**PCNA – Proliferating cell nuclear antigen, Aedes aegypti [Q4PKD7]**

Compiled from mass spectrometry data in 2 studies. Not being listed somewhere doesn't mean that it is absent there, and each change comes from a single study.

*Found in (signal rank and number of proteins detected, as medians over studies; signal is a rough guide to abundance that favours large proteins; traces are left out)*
* Aag-2 cells; #72 of 1400 (1 study)
* Aag-2 cells (Aedes aegypti with Chikungunya virus); #100 of 1300 (1 study)
* embryo (Aedes aegypti with Wolbachia pipientis); #280 of 1000 (1 study)
* testis (Aedes aegypti with Wolbachia pipientis); #1000 of 2400 (1 study)

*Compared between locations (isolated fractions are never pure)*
* early embryo vs testis — Aedes aegypti — 2.7-fold higher (n=3)